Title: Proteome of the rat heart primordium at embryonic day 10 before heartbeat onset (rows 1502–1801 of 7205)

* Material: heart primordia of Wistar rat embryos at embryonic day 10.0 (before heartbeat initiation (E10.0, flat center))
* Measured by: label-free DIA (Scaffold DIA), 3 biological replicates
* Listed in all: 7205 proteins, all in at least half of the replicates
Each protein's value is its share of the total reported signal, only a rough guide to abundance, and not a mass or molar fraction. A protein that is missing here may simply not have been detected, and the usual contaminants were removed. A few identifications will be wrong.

rank	gene	accession	share (ppm)
1502	Diablo	Q5RK17	73
1503	Pdcd5	D4ADF5	73
1504	Clip1	Q9JK25	73
1505	Pdlim5	Q62920	73
1506	Pck2	F1LQJ7	73
1507	Snrpe	D3ZSP1	73
1508	Luc7l2	B2RYP6	73
1509	Grb2	P62994	73
1510	Rps5	P24050	73
1511	Dhodh	Q63707	73
1512	Btaf1	F1LW16	73
1513	Capns1	Q64537	73
1514	Nudcd1	F7F163	73
1515	Rfc1	D3ZFT1	73
1516	Pold2	Q6AXY4	73
1517	Bod1l1	M0RC54	73
1518	Cox6b1	D3ZD09	72
1519	Ddx50	D3ZG48	72
1520	Dtnb	P84060	72
1521	Kdm5b	A0A0G2K6G9	72
1522	Fermt2	A0A0G2JWC7	72
1523	Zfp462	D3ZFG7	72
1524	Scp2	P11915	72
1525	Pgm2	F7FLB2	72
1526	Sfr1	Q6TXG9	72
1527	Aamp	G3V7V2	72
1528	Hmgn5	B4F777	72
1529	Cul7	D3ZEF4	72
1530	Arfip1	Q9JHU5	72
1531	Ssbp1	P28042	71
1532	Obsl1	D3ZZ80	71
1533	Cdc42bpb	Q7TT49	71
1534	Ubqln2	D4AA63	71
1535	Exosc2	D3ZBP3	71
1536	Chd8	Q9JIX5	71
1537	Paip1	A0A0G2JVP5	71
1538	Apoh	P26644	71
1539	Rcn3	I6L9G5	71
1540	Pole	D3Z8X4	71
1541	Ttr	P02767	71
1542	Cope	G3V8Q1	71
1543	Stxbp2	Q62753	71
1544	Psme2	Q63798	71
1545	Custos	Q5I034	70
1546	Pdcd10	Q6NX65	70
1547	Gpc4	Q642B0	70
1548	Itih3	Q63416	70
1549	Dynll1	P63170	70
1550	Spcs1	D3ZFK5	70
1551	Asph	A0A0G2K2B5	70
1552	Ghitm	Q5XIA8	70
1553	Tsr1	D3ZEM8	70
1554	Dnm2	P39052	70
1555	Pak4	B5DF62	70
1556	Csnk2a2	B4F7A9	70
1557	Gatad2b	Q4V8E1	70
1558	Nipbl	A0A0G2K0J4	70
1559	Ncoa5	D3ZEI6	70
1560	M0R7A4	M0R7A4	70
1561	Tsg101	Q6IRE4	70
1562	Dock7	A0A0G2K3H2	70
1563	Gtf2f2	Q01750	70
1564	Ptpn23	O88902	70
1565	Usp48	Q76LT8	70
1566	Srsf5	Q09167	70
1567	Wdr92	B1WC85	70
1568	Osgep	Q9WVS2	70
1569	Cc2d1b	Q5FVK6	69
1570	Ctdp1	A0A0G2K0J7	69
1571	Cops5	F7EUU4	69
1572	Ddx41	B2RYL8	69
1573	Tkfc	Q4KLZ6	69
1574	Tmod3	Q6AXW2	69
1575	Prpf31	D3ZI68	69
1576	Gfm1	Q07803	69
1577	Sbno1	Q5BJL5	69
1578	Mtf2	F1LMD5	69
1579	Nans	B1WC26	69
1580	Cep131	D4AEL8	69
1581	Aldh16a1	Q3T1L0	69
1582	Nup210	P11654	69
1583	Por	P00388	69
1584	Ankrd17	A0A0G2JVW3	69
1585	Sri	B0BNJ1	69
1586	Suclg1	P13086	69
1587	Ltn1	F1M9Q3	69
1588	Tubg1	P83888	68
1589	Ndufs7	Q5RJN0	68
1590	Xpot	D3ZZ62	68
1591	Zfp516	A0A0G2K242	68
1592	Gpx4	P36970	68
1593	Ndufv1	Q5XIH3	68
1594	Prim2	O89044	68
1595	Sltm	A0A0G2K904	68
1596	Vps26b	B1WBS4	68
1597	Bud31	O70454	68
1598	Dtymk	D3ZUJ5	68
1599	Golgb1	A0A0G2JWG6	68
1600	Uba3	Q99MI7	68
1601	Mrpl12	D3ZXF9	68
1602	Kif22	Q5I0E8	68
1603	Acaa2	P13437	67
1604	Nol9	G3V7B0	67
1605	Niban2	B4F7E8	67
1606	Myh6	P02563	67
1607	Atp1b1	P07340	67
1608	Gc	P04276	67
1609	Trir	D3ZGR7	67
1610	Ndufa7	A9UMV9	67
1611	Nup37	G3V6M8	67
1612	Zbed5	D3ZTR5	67
1613	Colgalt1	B1H282	67
1614	Bckdha	P11960	67
1615	Map7d1	D4A644	67
1616	Tsnax	Q9JHB5	67
1617	Abracl	D3ZSL2	67
1618	Prpsap2	O08618	66
1619	Map2k6	Q925D6	66
1620	Ddx3	A0A0G2K9N3	66
1621	Ptk2	O35346	66
1622	Drg2	A0A0G2KAI8	66
1623	Dicer1	E9PU15	66
1624	Akr7a2	Q8CG45	66
1625	Bccip	D3ZB65	66
1626	Cnpy2	A0JN30	66
1627	Ascc3	F1LPQ2	66
1628	Cops7b	D3ZU52	66
1629	Utp6	F1M805	66
1630	Sec23a	B5DFC3	66
1631	Rcn2	Q62703	66
1632	Zc3h15	Q6U6G5	66
1633	Naa35	Q6DKG0	66
1634	Pym1	D3ZGY1	66
1635	Nop16	Q1RP77	66
1636	Plxnb2	D3ZQ57	66
1637	Tubb6	Q4QQV0	66
1638	Dpp4	P14740	66
1639	Nae1	Q9Z1A5	65
1640	Scaf11	D4ABH1	65
1641	Tacc3	D3Z962	65
1642	Ptpn1	P20417	65
1643	Scfd1	Q62991	65
1644	Atad1	Q505J9	65
1645	Bcam	Q9ESS6	65
1646	Ipo11	M0R8E8	65
1647	Phip	F1M3B3	65
1648	Ndufb11	D4A7L4	65
1649	Rbm19	D3ZHU8	65
1650	Dnaja3	A0A0G2K5E4	65
1651	Pold3	F6T1W7	65
1652	Ehd4	Q8R3Z7	65
1653	A0A0G2K3G4	A0A0G2K3G4	65
1654	Poldip3	D4A2B0	65
1655	Nemf	A0A0G2K9F2	65
1656	Atp13a1	G3V7I3	64
1657	Gclm	P48508	64
1658	Tes	Q2LAP6	64
1659	Cbfb	Q66HA7	64
1660	Agps	Q9EQR2	64
1661	Mvd	Q62967	64
1662	Ppif	P29117	64
1663	Gclc	P19468	64
1664	Rsu1	D4A8F2	64
1665	Ehmt2	Q6MG72	64
1666	Psmd8	F1LMQ3	64
1667	Nmt2	F1M110	64
1668	Pacs1	O88588	64
1669	Selenbp1	Q8VIF7	64
1670	Sptbn2	Q9QWN8	64
1671	Tial1	Q5BJN3	64
1672	Brd3	B5DF71	63
1673	Cr1l	Q63135	63
1674	Rab5a	M0RC99	63
1675	Setdb1	A0A0G2K5A7	63
1676	Vta1	A0A096MKH2	63
1677	Sap30bp	B5DFL5	63
1678	Fkbp10	Q5U2V1	63
1679	Gtf2b	P62916	63
1680	Mnat1	Q8CIR5	63
1681	Ppan	Q5FVQ2	63
1682	Tmed9	Q5I0E7	62
1683	Polr1a	O54889	62
1684	Dnajb1	D3ZUU5	62
1685	Cops3	Q68FW9	62
1686	Gpkow	G3V8Z3	62
1687	Hsd11b2	P50233	62
1688	Vps29	B2RZ78	62
1689	Spen	F1M455	62
1690	Iars2	A0A0G2K261	62
1691	Hp1bp3	Q6P747	62
1692	Sms	Q3MIE9	62
1693	Tcf20	D3ZG21	62
1694	Uqcrb	B2RYS2	62
1695	Fam207a	Q5XII4	62
1696	Rbpj	M0R7Q3	62
1697	Rbm4b	Q64LC9	62
1698	Ctbp1	Q9Z2F5	62
1699	Cdk2	Q63699	62
1700	Smarcad1	D3Z9Z9	62
1701	Sdad1	Q5XIQ5	62
1702	Zc3h14	Q7TMD5	62
1703	Wiz	D3ZQQ2	62
1704	Eif2b3	P70541	62
1705	Hk1	P05708	62
1706	Fbn2	F1M5Q4	62
1707	Naa10	D3ZUQ2	62
1708	Ints13	D4A6N9	62
1709	Erp44	Q5VLR5	62
1710	Tbce	Q5FVQ9	61
1711	Usp11	Q5D006	61
1712	Rpp30	D3ZU51	61
1713	Spag7	D3ZCG4	61
1714	Tle3	Q9JIT3	61
1715	Kif21a	D3ZCG2	61
1716	Stau1	Q9ET50	61
1717	Rpl22l1	B2RZD5	61
1718	Mrpl21	D3ZMR9	61
1719	Cfh	G3V9R2	61
1720	Akap9	A0A0G2K548	61
1721	Sec24c	B5DEG8	61
1722	Gsk3b	P18266	61
1723	Wdr74	B0BNI2	61
1724	Add3	Q62847	61
1725	Klc2	B2GV74	61
1726	Prpf38a	D3ZGL5	60
1727	Pes1	Q3B8N8	60
1728	Dctn2	Q6AYH5	60
1729	Arhgef1	Q9Z1I6	60
1730	Pabpn1	G3V7Z8	60
1731	Cenpe	D3ZV60	60
1732	Nes	P21263	60
1733	Capza1	B2GUZ5	60
1734	Anapc4	D3ZUB7	60
1735	Slc25a10	O89035	60
1736	Rps6ka1	Q63531	60
1737	Dlgap5	B1WC75	60
1738	Mlh1	P97679	60
1739	Sacm1l	Q9ES21	60
1740	Prkdc	D3ZTN0	60
1741	Snrpa	Q5U214	60
1742	Acot7	Q64559	60
1743	Aimp2	Q32PX2	60
1744	Dhx8	A0A0G2K283	60
1745	Flii	Q5RKI5	60
1746	Imp4	Q5PQR5	59
1747	Dap3	A0A0G2K264	59
1748	Thoc5	Q68FX7	59
1749	Tbl2	A0A096MJZ2	59
1750	Zmynd8	A8C4G9	59
1751	Wdr75	A0A0G2K9A7	59
1752	Adpgk	G3V784	59
1753	Ckb	P07335	59
1754	Igh-1a	P20761	59
1755	Armc10	B1WBW4	59
1756	Cops6	D3ZI16	59
1757	Psmf1	Q5XIU5	59
1758	Rpl9	P17077	59
1759	Ubr2	D4A9U6	59
1760	Ufd1	Q9ES53	59
1761	Map4k4	A0A0G2K7W4	59
1762	Eci1	P23965	59
1763	Serpinb6a	Q6P9U0	59
1764	Napg	A0A0G2K350	59
1765	Bcl7c	D3ZUL4	58
1766	Acsl4	O35547	58
1767	Atp6v1c1	Q5FVI6	58
1768	Creld2	Q4G063	58
1769	Eloc	P83941	58
1770	Akap8	Q63014	58
1771	Nploc4	Q9ES54	58
1772	Fetub	Q9QX79	58
1773	Gnai2	P04897	58
1774	Cpsf7	Q5XI29	58
1775	Lims1	C0KUC6	58
1776	C9	Q62930	58
1777	Rps27l	P24051	58
1778	Pls1	A0A0G2QC04	58
1779	Prps2	P09330	58
1780	LOC691695	M0R5I8	58
1781	Grsf1	F1LRK4	58
1782	Arid1b	F1LNP1	58
1783	Bms1	E9PTV4	58
1784	Rpap3	Q68FQ7	58
1785	Wtap	D3ZPY0	57
1786	Ctnnbl1	Q4V8K2	57
1787	Ipo8	A0A0G2K6J6	57
1788	Ube3c	D3ZHB7	57
1789	Ufl1	B2GV24	57
1790	Alad	P06214	57
1791	Urb1	D4A7S4	57
1792	F2	P18292	57
1793	Cwc15	Q5BJP2	57
1794	Nol11	A0A0G2K1A9	57
1795	Tmem43	Q5XIP9	57
1796	Gapvd1	D4A022	57
1797	Gfpt1	P82808	57
1798	Baz2a	A0A0G2K178	57
1799	Ndufa2	D3ZS58	57
1800	Rab9a	Q99P75	57
1801	Acsf2	Q499N5	57